DENND4C DENN domain containing 4C in Sus scrofa

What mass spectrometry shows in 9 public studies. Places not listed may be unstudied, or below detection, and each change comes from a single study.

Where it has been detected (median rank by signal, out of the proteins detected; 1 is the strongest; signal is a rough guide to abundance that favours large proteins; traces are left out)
* oocytes; rank 700 of 1700 (1 study)
* pancreatic ductal organoids; rank 2300 of 8300 (1 study)
* pituitary gland; rank 2400 of 6400 (1 study)
* lung; rank 2500 of 6100 (1 study)
* endometrium; rank 2400 of 5100 (1 study)
* pancreas; rank 3600 of 6500 (2 studies, 3000 to 4100)
* anterior pituitary cells; rank 3900 of 6400 (1 study)

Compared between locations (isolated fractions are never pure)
* jejunum vs proximal colon [gastrointestinal mucus of adult pig]: 1.5× lower (n=3)